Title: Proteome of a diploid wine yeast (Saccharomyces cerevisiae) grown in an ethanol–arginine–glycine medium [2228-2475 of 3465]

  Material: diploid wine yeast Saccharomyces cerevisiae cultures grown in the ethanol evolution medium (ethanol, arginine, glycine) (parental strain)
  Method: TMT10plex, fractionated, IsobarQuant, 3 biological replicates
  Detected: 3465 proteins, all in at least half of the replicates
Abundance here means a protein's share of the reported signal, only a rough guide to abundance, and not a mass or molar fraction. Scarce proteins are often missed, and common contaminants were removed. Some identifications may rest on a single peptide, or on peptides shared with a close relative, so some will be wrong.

2228. CWH43 [P25618]: 65 ppm
2229. SNP1 [Q00916]: 65 ppm
2230. SUI1 [P32911]: 65 ppm
2231. STP2 [P38704]: 65 ppm
2232. IXR1 [P33417]: 65 ppm
2233. PPT1 [P53043]: 65 ppm
2234. RPH1 [P39956]: 65 ppm
2235. RRP45 [Q05636]: 65 ppm
2236. CTR3 [Q06686]: 65 ppm
2237. COA1 [P40452]: 65 ppm
2238. NAF1 [P53919]: 65 ppm
2239. SPP2 [Q02521]: 65 ppm
2240. MRH4 [P53166]: 65 ppm
2241. COX11 [P19516]: 65 ppm
2242. PCM1 [P38628]: 65 ppm
2243. YLR326W [Q06170]: 64 ppm
2244. COG8 [Q04632]: 64 ppm
2245. ATG13 [Q06628]: 64 ppm
2246. CDC1 [P40986]: 64 ppm
2247. ATG23 [Q06671]: 64 ppm
2248. YJL070C [P40361]: 64 ppm
2249. COA4 [Q05809]: 64 ppm
2250. GEP4 [P38812]: 64 ppm
2251. TRM3 [Q07527]: 64 ppm
2252. PDS5 [Q04264]: 64 ppm
2253. PNP1 [Q05788]: 64 ppm
2254. SNC2 [P33328]: 64 ppm
2255. CAF20 [P12962]: 64 ppm
2256. VPS72 [Q03388]: 64 ppm
2257. SIP5 [P40210]: 64 ppm
2258. RPB4 [P20433]: 64 ppm
2259. GCR1 [P07261]: 64 ppm
2260. DFR1 [P07807]: 64 ppm
2261. TFB4 [Q12004]: 63 ppm
2262. PPX1 [P38698]: 63 ppm
2263. MPS3 [P47069]: 63 ppm
2264. MDL2 [P33311]: 63 ppm
2265. YGR127W [P53275]: 63 ppm
2266. MRM1 [P25270]: 63 ppm
2267. FZO1 [P38297]: 63 ppm
2268. ISA1 [Q07821]: 63 ppm
2269. SWI6 [P09959]: 63 ppm
2270. RPA12 [P32529]: 63 ppm
2271. YDR061W [Q12298]: 63 ppm
2272. MUM2 [P38236]: 63 ppm
2273. CBC2 [Q08920]: 63 ppm
2274. ARK1 [P53974]: 63 ppm
2275. TMA16 [Q08687]: 63 ppm
2276. PNT1 [P38969]: 63 ppm
2277. YRA2 [P36036]: 62 ppm
2278. NOC4 [Q06512]: 62 ppm
2279. COX5B [P00425]: 62 ppm
2280. NTR2 [P36118]: 62 ppm
2281. KTR3 [P38130]: 62 ppm
2282. FYV6 [P53913]: 62 ppm
2283. KTI12 [P34253]: 62 ppm
2284. ISA2 [Q12425]: 62 ppm
2285. TDH2 [P00358]: 62 ppm
2286. SLH1 [P53327]: 62 ppm
2287. NUT2 [Q06213]: 62 ppm
2288. PRP28 [P23394]: 62 ppm
2289. RQC2 [Q12532]: 61 ppm
2290. KOG1 [P38873]: 61 ppm
2291. JJJ1 [P53863]: 61 ppm
2292. SPC2 [Q04969]: 61 ppm
2293. HOC1 [P47124]: 61 ppm
2294. BCP1 [Q06338]: 61 ppm
2295. STE24 [P47154]: 61 ppm
2296. MRPL27 [P36526]: 61 ppm
2297. TFC3 [P34111]: 61 ppm
2298. SEC17 [P32602]: 61 ppm
2299. NRK1 [P53915]: 61 ppm
2300. YHR045W [P38775]: 61 ppm
2301. BRN1 [P38170]: 61 ppm
2302. SPC29 [P33419]: 61 ppm
2303. CDC42 [P19073]: 60 ppm
2304. ATG21 [Q02887]: 60 ppm
2305. ERG24 [P32462]: 60 ppm
2306. NBR9 [Q08954]: 60 ppm
2307. SYG1 [P40528]: 60 ppm
2308. NSE3 [Q05541]: 60 ppm
2309. SIR2 [P06700]: 60 ppm
2310. KIN2 [P13186]: 60 ppm
2311. BTT1 [P40314]: 60 ppm
2312. YLR001C [Q07895]: 60 ppm
2313. ROX1 [P25042]: 59 ppm
2314. ERG12 [P07277]: 59 ppm
2315. EAF1 [Q06337]: 59 ppm
2316. LGE1 [Q02796]: 59 ppm
2317. NPR2 [P39923]: 59 ppm
2318. RAD23 [P32628]: 59 ppm
2319. RHO5 [P53879]: 59 ppm
2320. RIM15 [P43565]: 59 ppm
2321. THI7 [Q05998]: 59 ppm
2322. MSN2 [P33748]: 59 ppm
2323. GFD1 [Q04839]: 59 ppm
2324. YRB30 [P53107]: 59 ppm
2325. PTC7 [P38797]: 59 ppm
2326. PRP43 [P53131]: 59 ppm
2327. ERG2 [P32352]: 59 ppm
2328. SUR7 [P54003]: 59 ppm
2329. MRP1 [P10662]: 59 ppm
2330. RRT14 [P40470]: 59 ppm
2331. TRR2 [P38816]: 59 ppm
2332. UTP15 [Q04305]: 59 ppm
2333. CWC21 [Q03375]: 59 ppm
2334. DAP2 [P18962]: 59 ppm
2335. NSA1 [P53136]: 58 ppm
2336. RAX2 [Q12465]: 58 ppm
2337. AI4 [P03878]: 58 ppm
2338. MRX1 [P40050]: 58 ppm
2339. HFA1 [P32874]: 58 ppm
2340. TAF8 [Q03750]: 58 ppm
2341. RGD2 [P43556]: 58 ppm
2342. FAR3 [P46671]: 58 ppm
2343. IRS4 [P36115]: 57 ppm
2344. YOL057W [Q08225]: 57 ppm
2345. SEC12 [P11655]: 57 ppm
2346. AIM6 [Q07716]: 57 ppm
2347. GIM5 [Q04493]: 57 ppm
2348. AFG2 [P32794]: 57 ppm
2349. FSH3 [Q99369]: 57 ppm
2350. MAG1 [P22134]: 57 ppm
2351. YBR053C [P38235]: 57 ppm
2352. MGR1 [P25573]: 57 ppm
2353. VPS75 [P53853]: 57 ppm
2354. APM3 [P38153]: 57 ppm
2355. UBC5 [P15732]: 57 ppm
2356. EFM5 [P53200]: 57 ppm
2357. TRM9 [P49957]: 57 ppm
2358. URB1 [P34241]: 56 ppm
2359. RKM4 [Q12504]: 56 ppm
2360. GPB2 [P39717]: 56 ppm
2361. PTC2 [P39966]: 56 ppm
2362. RAD26 [P40352]: 56 ppm
2363. MRPL38 [P35996]: 56 ppm
2364. HAP1 [P0CE41]: 56 ppm
2365. YOP1 [Q12402]: 56 ppm
2366. SNX3 [Q08826]: 56 ppm
2367. SFP1 [P32432]: 56 ppm
2368. SSB1 [P11484]: 56 ppm
2369. JEN1 [P36035]: 55 ppm
2370. MSS4 [P38994]: 55 ppm
2371. MTC4 [P38335]: 55 ppm
2372. UBP14 [P38237]: 55 ppm
2373. VPS74 [Q06385]: 55 ppm
2374. VMA9 [Q3E7B6]: 55 ppm
2375. LMO1 [Q07799]: 55 ppm
2376. ERP3 [Q12403]: 55 ppm
2377. MCP1 [Q12106]: 55 ppm
2378. YET2 [Q04210]: 55 ppm
2379. RPL40A [P0CH08]: 55 ppm
2380. SAL1 [D6W196]: 55 ppm
2381. MMS2 [P53152]: 55 ppm
2382. BUR2 [Q05949]: 55 ppm
2383. FMP27 [Q06179]: 55 ppm
2384. RCF2 [P53721]: 55 ppm
2385. PDR15 [Q04182]: 55 ppm
2386. AIM22 [P47051]: 55 ppm
2387. TAF2 [P23255]: 54 ppm
2388. PTC4 [P38089]: 54 ppm
2389. PDE1 [P22434]: 54 ppm
2390. IML2 [P47031]: 54 ppm
2391. GCN3 [P14741]: 54 ppm
2392. PRP6 [P19735]: 54 ppm
2393. MIC12 [P38341]: 54 ppm
2394. GLG2 [P47011]: 53 ppm
2395. YGL041W-A [P0C5N3]: 53 ppm
2396. INO4 [P13902]: 53 ppm
2397. YGL082W [P53155]: 53 ppm
2398. SEF1 [P34228]: 53 ppm
2399. IFM1 [P25038]: 53 ppm
2400. YER010C [P40011]: 53 ppm
2401. SFB3 [P38810]: 53 ppm
2402. UTP5 [Q04177]: 53 ppm
2403. YLR361C-A [Q3E795]: 53 ppm
2404. ALB1 [P47019]: 53 ppm
2405. RPL17B [P46990]: 53 ppm
2406. DUG2 [P38149]: 52 ppm
2407. TAO3 [P40468]: 52 ppm
2408. MSB3 [P48566]: 52 ppm
2409. CMD1 [P06787]: 52 ppm
2410. SBA1 [P28707]: 52 ppm
2411. NGL3 [Q03210]: 52 ppm
2412. PAC10 [P48363]: 51 ppm
2413. NSE4 [P43124]: 51 ppm
2414. HRR25 [P29295]: 51 ppm
2415. RPL43A [P0CX25]: 51 ppm
2416. UME6 [P39001]: 51 ppm
2417. DHH1 [P39517]: 51 ppm
2418. FOL2 [P51601]: 51 ppm
2419. ALT1 [P52893]: 51 ppm
2420. SPO14 [P36126]: 51 ppm
2421. YAP1802 [P53309]: 51 ppm
2422. YNK1 [P36010]: 51 ppm
2423. CAB5 [Q03941]: 50 ppm
2424. POP4 [P38336]: 50 ppm
2425. PHA2 [P32452]: 50 ppm
2426. MLH1 [P38920]: 50 ppm
2427. URA4 [P20051]: 50 ppm
2428. PET54 [P10834]: 50 ppm
2429. DOA4 [P32571]: 50 ppm
2430. SIC1 [P38634]: 50 ppm
2431. HEM14 [P40012]: 50 ppm
2432. SRP54 [P20424]: 50 ppm
2433. FOL1 [P53848]: 50 ppm
2434. MRPL7 [P36519]: 50 ppm
2435. GYP8 [P43570]: 50 ppm
2436. UBP9 [P39967]: 50 ppm
2437. STE13 [P33894]: 50 ppm
2438. ARP9 [Q05123]: 50 ppm
2439. NPL4 [P33755]: 50 ppm
2440. RPL31B [P0C2H9]: 49 ppm
2441. YBL036C [P38197]: 49 ppm
2442. ARL1 [P38116]: 49 ppm
2443. UTP8 [P53276]: 49 ppm
2444. ECI1 [Q05871]: 49 ppm
2445. PRP31 [P49704]: 49 ppm
2446. PHO81 [P17442]: 49 ppm
2447. SNU66 [Q12420]: 49 ppm
2448. UBC1 [P21734]: 49 ppm
2449. MRPL35 [Q06678]: 49 ppm
2450. VPS29 [P38759]: 49 ppm
2451. SBE2 [P42223]: 49 ppm
2452. HIR3 [P47171]: 49 ppm
2453. CCW14 [O13547]: 49 ppm
2454. YPT6 [Q99260]: 49 ppm
2455. NUP133 [P36161]: 49 ppm
2456. PTK1 [P36002]: 49 ppm
2457. MEX67 [Q99257]: 48 ppm
2458. DAL81 [P21657]: 48 ppm
2459. NKP1 [Q12493]: 48 ppm
2460. VPS21 [P36017]: 48 ppm
2461. SET5 [P38890]: 48 ppm
2462. POL3 [P15436]: 48 ppm
2463. PSP1 [P50896]: 48 ppm
2464. KEL3 [Q08979]: 48 ppm
2465. GIN4 [Q12263]: 48 ppm
2466. YPR084W [Q06821]: 48 ppm
2467. NNK1 [P36003]: 48 ppm
2468. SWH1 [P35845]: 48 ppm
2469. RBD2 [Q12270]: 48 ppm, seen in 2 of 3
2470. STV1 [P37296]: 48 ppm
2471. SEM1 [O94742]: 48 ppm
2472. ATG38 [Q05789]: 48 ppm
2473. FMP30 [Q02883]: 47 ppm
2474. SLY1 [P22213]: 47 ppm
2475. NCS2 [P53923]: 47 ppm